## Proteins of purified brain myelin from P28 Cre control mice (1 to 199 of 1599)

Myelin was purified from the brains of 28-day-old mice by two rounds of sucrose density gradient centrifugation with osmotic shocks, then digested and analysed by label-free mass spectrometry. The mice carry the oligodendrocyte Cre driver without a floxed Gltp allele and serve as controls for a Gltp conditional knockout. At P28, myelination in the mouse brain is still under way.

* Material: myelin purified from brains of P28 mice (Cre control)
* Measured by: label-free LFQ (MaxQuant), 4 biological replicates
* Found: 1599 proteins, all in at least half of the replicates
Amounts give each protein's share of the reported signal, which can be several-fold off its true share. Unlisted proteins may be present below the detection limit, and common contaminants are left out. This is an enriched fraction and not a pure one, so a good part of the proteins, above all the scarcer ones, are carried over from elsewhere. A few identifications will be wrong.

Mbp (Myelin basic protein): 13%, known location: myelin membrane and cytoplasm; Plp1 (Myelin proteolipid protein): 13%, known location: cell membrane and myelin membrane; Cnp (2',3'-cyclic-nucleotide 3'-phosphodiesterase): 5%, known location: membrane and melanosome; Mog (Myelin-oligodendrocyte glycoprotein): 4.8%, known location: membrane; Atp1a3 (Sodium/potassium-transporting ATPase subunit alpha-3): 4.1%, known location: cell membrane; Sirt2 (NAD-dependent protein deacetylase sirtuin-2): 2.9%, known location: nucleus and cytoplasm; Mobp (Myelin-associated oligodendrocyte basic protein): 2.2%, known location: cytoplasm and perinuclear region; Tuba1a/Tuba3a (Tubulin alpha-1A chain): 1.8%, known location: cytoplasm and cytoskeleton; Tubb4b (Tubulin beta-4B chain): 1.7%, known location: cytoplasm and cytoskeleton; Cldn11 (Claudin-11): 1.6%, known location: cell junction and tight junction; Atp1b1 (Sodium/potassium-transporting ATPase subunit beta-1): 1.4%, known location: cell membrane and apical cell membrane; Prkcg (Protein kinase C gamma type): 1.1%, known location: cytoplasm and perinuclear region; Actg1 (Actin, cytoplasmic 2): 1.1%, known location: cytoplasm and cytoskeleton; Anxa6 (Annexin A6): 1%, known location: cytoplasm and melanosome; Atp5f1b (ATP synthase F(1) complex catalytic subunit beta, mitochondrial): 0.83%, known location: mitochondrion; Atp5f1a (ATP synthase F(1) complex subunit alpha, mitochondrial): 0.79%, known location: mitochondrion and cell membrane; Mag (Myelin-associated glycoprotein): 0.79%, known location: cell membrane and membrane raft; Cd81 (CD81 antigen): 0.77%, known location: cell membrane and basolateral cell membrane; Slc25a4 (ADP/ATP translocase 1): 0.67%, known location: mitochondrion and membrane; Stxbp1 (Syntaxin-binding protein 1): 0.66%, known location: cytoplasm and cytosol; Gnao1 (Guanine nucleotide-binding protein G(o) subunit alpha): 0.65%, known location: cell membrane and membrane; Prkcb (Protein kinase C beta type): 0.61%, known location: cytoplasm and nucleus; Ckmt1 (Creatine kinase U-type, mitochondrial): 0.61%, known location: mitochondrion.
Aplp2 (Amyloid beta precursor like protein 2): 0.55%, known location: cell membrane and nucleus; Gnb2 (Guanine nucleotide-binding protein G(I)/G(S)/G(T) subunit beta-2): 0.54%, known location: cytoplasm and perinuclear region; Tspan2 (Tetraspanin-2): 0.53%, known location: membrane; Got2 (Aspartate aminotransferase, mitochondrial): 0.47%, known location: mitochondrion and cell membrane; Atp1a1 (Sodium/potassium-transporting ATPase subunit alpha-1): 0.45%, known location: cell membrane and basolateral cell membrane; Igsf8 (Immunoglobulin superfamily member 8): 0.42%, known location: cell membrane; Gnai2 (Guanine nucleotide-binding protein G(i) subunit alpha-2): 0.38%, known location: cytoplasm and cytoskeleton; Sptbn1 (Spectrin beta chain, non-erythrocytic 1): 0.36%, known location: cytoplasm and cytoskeleton; Dock9 (Dedicator of cytokinesis 9): 0.34%; Psd3 (PH and SEC7 domain-containing protein 3): 0.34%, known location: cell membrane and cell projection; Tubb2b (Tubulin beta-2B chain): 0.33%, known location: cytoplasm and cytoskeleton; Camk2a (Calcium/calmodulin-dependent protein kinase type II subunit alpha): 0.33%, known location: cytoplasm and synapse; Rac1 (Ras-related C3 botulinum toxin substrate 1): 0.32%, known location: cell membrane and melanosome; Myo1d (Unconventional myosin-Id): 0.31%, known location: cytoplasm and perikaryon; Stx1b (Syntaxin-1B): 0.3%, known location: membrane; Basp1 (Brain acid soluble protein 1): 0.3%, known location: cell membrane and cell projection; Gapdh (Glyceraldehyde-3-phosphate dehydrogenase): 0.29%, known location: cytoplasm and cytosol; Atp2b2 (Calcium-transporting ATPase): 0.29%; Nfasc (Neurofascin): 0.28%; Sptan1 (Spectrin alpha chain, non-erythrocytic 1): 0.28%, known location: cytoplasm and cytoskeleton; Snap25 (Synaptosomal-associated protein 25): 0.28%, known location: cytoplasm and perinuclear region; Thy1 (Thy-1 membrane glycoprotein): 0.26%, known location: cell membrane; Slc44a1 (Choline transporter-like protein 1): 0.26%, known location: cell membrane and mitochondrion.
Septin7 (Septin): 0.25%; Tubb4a (Tubulin beta-4A chain): 0.25%, known location: cytoplasm and cytoskeleton; Vdac1 (Non-selective voltage-gated ion channel VDAC1): 0.25%, known location: mitochondrion and cell membrane; Cd9 (CD9 antigen): 0.25%, known location: cell membrane and membrane; Gpx4 (Phospholipid hydroperoxide glutathione peroxidase GPX4): 0.24%, known location: mitochondrion and cytoplasm; Gnb1 (Guanine nucleotide-binding protein G(I)/G(S)/G(T) subunit beta-1): 0.23%; Vsnl1 (Visinin-like protein 1): 0.23%; Cntn1 (Contactin-1): 0.22%, known location: cell membrane; Uqcrc2 (Cytochrome b-c1 complex subunit 2, mitochondrial): 0.21%, known location: mitochondrion; Calm3/Calm2/Calm1/… (Calmodulin-3): 0.21%, known location: cytoplasm and cytoskeleton; Gnaq (Guanine nucleotide-binding protein G(q) subunit alpha): 0.21%, known location: cell membrane and Golgi; Dync1h1 (Cytoplasmic dynein 1 heavy chain 1): 0.2%, known location: cytoplasm and cytoskeleton; Hk1 (Hexokinase-1): 0.2%, known location: mitochondrion and cytoplasm; Alb (Albumin): 0.2%, known location: secreted; Slc25a3 (Solute carrier family 25 member 3): 0.2%, known location: mitochondrion; Pkm (Pyruvate kinase PKM): 0.2%, known location: cytoplasm and nucleus; Hspa8 (Heat shock cognate 71 kDa protein): 0.2%, known location: cytoplasm and melanosome; Cycs (Cytochrome c, somatic): 0.19%, known location: mitochondrion; Slc12a2 (Solute carrier family 12 member 2): 0.19%, known location: basolateral cell membrane; Oxsr1 (Serine/threonine-protein kinase OSR1): 0.19%, known location: cytoplasm; Dnm1 (Dynamin-1): 0.19%, known location: cell membrane and membrane; Rap1a (Ras-related protein Rap-1A): 0.19%, known location: cell membrane and cell junction; Atp1a2 (Sodium/potassium-transporting ATPase subunit alpha-2): 0.19%, known location: membrane and cell membrane.
Jam3 (Junctional adhesion molecule C): 0.19%, known location: cell membrane and cell junction; Eef1a1 (Elongation factor 1-alpha 1): 0.18%, known location: cytoplasm and nucleus; Aldoa (Fructose-bisphosphate aldolase A): 0.18%, known location: cytoplasm and myofibril; Dusp15 (Dual specificity protein phosphatase 15): 0.18%, known location: cell membrane; Mtco2 (Cytochrome c oxidase subunit 2): 0.18%, known location: mitochondrion; H4c1 (Histone H4): 0.17%, known location: nucleus and chromosome; Atp5pb (ATP synthase peripheral stalk subunit b, mitochondrial): 0.17%, known location: mitochondrion; Uqcrc1 (Cytochrome b-c1 complex subunit 1, mitochondrial): 0.17%, known location: mitochondrion; Nsf (Vesicle-fusing ATPase): 0.17%, known location: cytoplasm; Cox4i1 (Cytochrome c oxidase subunit 4 isoform 1, mitochondrial): 0.17%, known location: mitochondrion; Gng12 (Guanine nucleotide-binding protein G(I)/G(S)/G(O) subunit gamma-12): 0.17%, known location: cell membrane; Aco2 (Aconitate hydratase, mitochondrial): 0.17%, known location: mitochondrion; Cltc (Clathrin heavy chain 1): 0.16%, known location: cytoplasmic vesicle membrane and membrane; Slc25a5 (ADP/ATP translocase 2): 0.16%, known location: mitochondrion and membrane; Cadm4 (Cell adhesion molecule 4): 0.16%, known location: membrane; Ncam1 (Neural cell adhesion molecule 1): 0.16%; Gpm6b (Neuronal membrane glycoprotein M6-b): 0.16%, known location: membrane and cell membrane; Nme2 (Nucleoside diphosphate kinase B): 0.16%, known location: cytoplasm and cell projection; Bcas1 (Breast carcinoma-amplified sequence 1 homolog): 0.15%, known location: cytoplasm; Tubb3 (Tubulin beta-3 chain): 0.15%, known location: cytoplasm and cytoskeleton; Septin8 (Septin 8): 0.15%; Atp5po (ATP synthase peripheral stalk subunit OSCP, mitochondrial): 0.15%, known location: mitochondrion; Syn1 (Synapsin-1): 0.15%, known location: synapse and Golgi.
Ndufs1 (NADH-ubiquinone oxidoreductase 75 kDa subunit, mitochondrial): 0.15%, known location: mitochondrion; Gsn (Gelsolin): 0.15%, known location: cytoplasm and cytoskeleton; Slc25a12 (Electrogenic aspartate/glutamate antiporter SLC25A12, mitochondrial): 0.15%, known location: mitochondrion; Cend1 (Cell cycle exit and neuronal differentiation protein 1): 0.15%, known location: membrane; Gpm6a (Neuronal membrane glycoprotein M6-a): 0.15%, known location: cell membrane and cell projection; Msn (Moesin): 0.15%, known location: cell membrane and cytoplasm; Tkt (Transketolase): 0.14%; Glul (Glutamine synthetase): 0.14%, known location: cytoplasm and cytosol; Hpcal1 (Hippocalcin-like protein 1): 0.14%, known location: membrane; Slc1a2 (Excitatory amino acid transporter 2): 0.14%, known location: cell membrane; Gpi (Glucose-6-phosphate isomerase): 0.14%, known location: cytoplasm and secreted; Rhog (Rho-related GTP-binding protein RhoG): 0.14%, known location: cell membrane; Vdac2 (Non-selective voltage-gated ion channel VDAC2): 0.14%, known location: mitochondrion and membrane; Dock10 (Dedicator of cytokinesis protein 10): 0.14%, known location: nucleus and cytoplasm; Plcb1 (1-phosphatidylinositol 4,5-bisphosphate phosphodiesterase beta-1): 0.14%, known location: nucleus and cytoplasm; Immt (MICOS complex subunit Mic60): 0.13%, known location: mitochondrion; Hist1h2bp/H2bc12/H2bc3/… (Histone H2B type 1-P): 0.13%, known location: nucleus and chromosome; Gap43 (Neuromodulin): 0.13%, known location: cell membrane and cell projection; Eef1a2 (Elongation factor 1-alpha 2): 0.13%, known location: endoplasmic reticulum; Dpysl2 (Dihydropyrimidinase-related protein 2): 0.13%, known location: cytoplasm and cytosol; Cntnap1 (Contactin-associated protein 1): 0.12%, known location: membrane and cell junction; Rdx (Radixin): 0.12%, known location: cell membrane and cytoplasm; Ckb (Creatine kinase B-type): 0.12%, known location: cytoplasm and cytosol.
Mdh2 (Malate dehydrogenase, mitochondrial): 0.11%, known location: mitochondrion; Padi2 (Protein-arginine deiminase type-2): 0.11%, known location: cytoplasm; H3-3a/H3-5 (Histone H3.3): 0.11%, known location: nucleus and chromosome; Ywhaz (14-3-3 protein zeta/delta): 0.11%, known location: cytoplasm and melanosome; Gnai1 (Guanine nucleotide-binding protein G(i) subunit alpha-1): 0.11%, known location: nucleus and cytoplasm; Cox6c (Cytochrome c oxidase subunit 6C): 0.11%, known location: mitochondrion; Tubb5 (Tubulin beta-5 chain): 0.1%, known location: cytoplasm and cytoskeleton; Rhob (Rho-related GTP-binding protein RhoB): 0.1%, known location: late endosome membrane and cell membrane; Sdha (Succinate dehydrogenase [ubiquinone] flavoprotein subunit, mitochondrial): 0.1%, known location: mitochondrion; Cpne6 (Copine-6): 0.099%, known location: cytoplasm and cell membrane; Cs (Citrate synthase, mitochondrial): 0.097%, known location: mitochondrion; Rtn4 (Reticulon-4): 0.097%, known location: endoplasmic reticulum and cell membrane; Lsamp (Limbic system-associated membrane protein): 0.097%, known location: cell membrane; Septin2 (Septin-2): 0.096%, known location: cytoplasm and cytoskeleton; Hist1h2ap/Hist1h2ao/Hist1h2an/… (Histone H2A type 1-P): 0.095%, known location: nucleus and chromosome; Echs1 (Enoyl-CoA hydratase, mitochondrial): 0.093%, known location: mitochondrion; Atp5f1c (ATP synthase F(1) complex subunit gamma, mitochondrial): 0.091%, known location: mitochondrion; Epb41l3 (Band 4.1-like protein 3): 0.089%, known location: cytoplasm and cytoskeleton; Cmtm5 (CKLF-like MARVEL transmembrane domain-containing protein 5): 0.088%, known location: membrane; Ehd3 (EH domain-containing protein 3): 0.087%, known location: recycling endosome membrane and cell membrane; Prdx1 (Peroxiredoxin-1): 0.086%, known location: cytoplasm; Vcp (Transitional endoplasmic reticulum ATPase): 0.085%, known location: cytoplasm and cytosol; Ap2a1 (AP-2 complex subunit alpha-1): 0.084%, known location: cell membrane and membrane.
Vdac3 (Non-selective voltage-gated ion channel VDAC3): 0.084%, known location: mitochondrion and membrane; Lgi3 (Leucine-rich repeat LGI family member 3): 0.084%, known location: secreted and cytoplasmic vesicle; Atp1b3 (Sodium/potassium-transporting ATPase subunit beta-3): 0.081%, known location: apical cell membrane and basolateral cell membrane; Rab10 (Ras-related protein Rab-10): 0.08%, known location: cytoplasmic vesicle membrane and Golgi; Pllp (Plasmolipin): 0.079%, known location: membrane and cell membrane; Myh14 (Myosin-14): 0.079%; Rasa3 (Ras GTPase-activating protein 3): 0.078%; Atp1b2 (Sodium/potassium-transporting ATPase subunit beta-2): 0.076%, known location: cell membrane; Anxa2 (Annexin A2): 0.075%, known location: secreted and extracellular space; Cox5a (Cytochrome c oxidase subunit 5A, mitochondrial): 0.074%, known location: mitochondrion; Rab1a (Ras-related protein Rab-1A): 0.073%, known location: Golgi and endoplasmic reticulum; Kcnab2 (Voltage-gated potassium channel subunit beta-2): 0.073%; Gna11 (Guanine nucleotide-binding protein subunit alpha-11): 0.072%, known location: cell membrane and cytoplasm; Tuba4a (Tubulin alpha-4A chain): 0.072%, known location: cytoplasm and cytoskeleton; Gjc3 (Gap junction gamma-3 protein): 0.072%, known location: cell membrane and cell junction; Sptbn2 (Spectrin beta chain): 0.071%; Septin4 (Septin-4): 0.071%, known location: cytoplasm and cell projection; Cyc1 (Cytochrome c1, heme protein, mitochondrial): 0.07%, known location: mitochondrion; Atp5mg (ATP synthase F(0) complex subunit g, mitochondrial): 0.069%, known location: mitochondrion; Srcin1 (SRC kinase signaling inhibitor 1): 0.069%, known location: cytoplasm and cytoskeleton; Syt1 (Synaptotagmin-1): 0.068%, known location: cytoplasmic vesicle and secretory vesicle membrane; Phb2 (Prohibitin-2): 0.068%, known location: mitochondrion and cytoplasm; Tspan14 (Tetraspanin-14): 0.068%, known location: cell membrane.
Daam2 (Disheveled-associated activator of morphogenesis 2): 0.068%; Idh3b (Isocitrate dehydrogenase): 0.067%; Adam22 (Disintegrin and metalloproteinase domain-containing protein 22): 0.067%, known location: cell membrane and cell projection; Camk2b (Calcium/calmodulin-dependent protein kinase type II subunit beta): 0.067%, known location: cytoplasm and cytoskeleton; Ehd1 (EH domain-containing protein 1): 0.067%, known location: recycling endosome membrane and early endosome membrane; Arf1/Arf3 (ADP-ribosylation factor 1): 0.066%, known location: Golgi and synapse; Tppp (Tubulin polymerization-promoting protein): 0.066%, known location: Golgi and cytoplasm; Rps27a (Ubiquitin-ribosomal protein eS31 fusion protein): 0.065%, known location: cytoplasm and nucleus; Nptn (Neuroplastin): 0.065%, known location: cell membrane and postsynaptic density; Uqcrfs1 (Cytochrome b-c1 complex subunit Rieske, mitochondrial): 0.065%, known location: mitochondrion; Ndufa9 (NADH dehydrogenase [ubiquinone] 1 alpha subcomplex subunit 9, mitochondrial): 0.065%, known location: mitochondrion; Nefm (Neurofilament medium polypeptide): 0.065%, known location: cytoplasm and cytoskeleton; Ndrg1 (Protein NDRG1): 0.064%, known location: cytoplasm and cytosol; Nefl (Neurofilament light polypeptide): 0.064%, known location: cell projection and axon; Atp5mf (ATP synthase F(0) complex subunit f, mitochondrial): 0.064%, known location: mitochondrion; Cdc42bpb (Serine/threonine-protein kinase MRCK beta): 0.064%, known location: cytoplasm and cell membrane; Ndufv1 (NADH dehydrogenase [ubiquinone] flavoprotein 1, mitochondrial): 0.064%, known location: mitochondrion; Adam23 (Disintegrin and metalloproteinase domain-containing protein 23): 0.063%, known location: cell membrane and secreted; Enpp6 (Glycerophosphocholine cholinephosphodiesterase ENPP6): 0.063%, known location: cell membrane; Aldh3b1 (Aldehyde dehydrogenase family 3 member B1): 0.063%, known location: cell membrane; Tubb2a (Tubulin beta-2A chain): 0.062%, known location: cytoplasm and cytoskeleton; Slc3a2 (Amino acid transporter heavy chain SLC3A2): 0.062%, known location: apical cell membrane and cell membrane; Cox6a1 (Cytochrome c oxidase subunit 6A1, mitochondrial): 0.062%, known location: mitochondrion.
Eno1 (Alpha-enolase): 0.062%, known location: cytoplasm and cell membrane; Ncald (Neurocalcin-delta): 0.061%; Ndufa4 (Cytochrome c oxidase subunit NDUFA4): 0.06%, known location: mitochondrion; Cd82 (CD82 antigen): 0.059%, known location: cell membrane and cytoplasmic vesicle; Cadm3 (Cell adhesion molecule 3): 0.058%, known location: cell membrane and cell junction; Ass1 (Argininosuccinate synthase): 0.058%, known location: cytoplasm and cytosol; Hras (GTPase HRas): 0.058%, known location: cell membrane and Golgi; Adap1 (ArfGAP with dual PH domains 1): 0.058%; Rhoa/Rhoc (Transforming protein RhoA): 0.058%, known location: cell membrane and cytoplasm; Rras2 (Ras-related protein R-Ras2): 0.057%, known location: cell membrane and Golgi; Slc25a11 (Mitochondrial 2-oxoglutarate/malate carrier protein): 0.057%, known location: mitochondrion; Dock11 (Dedicator of cytokinesis protein 11): 0.056%; Opa1 (Dynamin-like GTPase OPA1, mitochondrial): 0.056%, known location: mitochondrion; Atp5pd (ATP synthase peripheral stalk subunit d, mitochondrial): 0.055%, known location: mitochondrion; Rab2a (Ras-related protein Rab-2A): 0.055%, known location: endoplasmic reticulum and melanosome.

The most abundant proteins are the classic structural myelin components myelin basic protein, proteolipid protein, CNP and MOG. The neuronal Na/K-ATPase alpha-3 subunit ranks above MOBP, claudin-11 and MAG, which shows that the preparation is not pure myelin. Neuronal and axolemmal proteins such as SNAP25, syntaxin-binding protein 1 and CaMKII alpha also rank highly, along with mitochondrial ATP synthase subunits, which is typical of co-purifying axonal membranes and small organelles in gradient-purified myelin.